**WASH4P – Putative WAS protein family homolog 4, Homo sapiens [A8MWX3]**

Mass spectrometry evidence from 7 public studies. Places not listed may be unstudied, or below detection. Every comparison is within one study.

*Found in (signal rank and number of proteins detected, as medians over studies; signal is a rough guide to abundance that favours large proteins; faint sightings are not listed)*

- iPSC-derived midbrain progenitor cells	no. 1600 of 6700 (1 study)
- anterior lens capsule	no. 2900 of 5500 (1 study)
- aortic smooth muscle cells	no. 3600 of 5300 (1 study)
- K562 cells	no. 4400 of 6900 (1 study)
- medulloblastoma	no. 4800 of 7200 (1 study)

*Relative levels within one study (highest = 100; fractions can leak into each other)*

- HCC38 cells 100, MDA-MB-157 cells 86, HCC1143 cells 81, T47D cells 80, down to BT-20 cells 51

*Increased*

- human MCF-7 breast cancer cells FACS-sorted from 3D spheroids; co-culture with neural progenitor cells vs spheroids alone: 2.1x (n=4)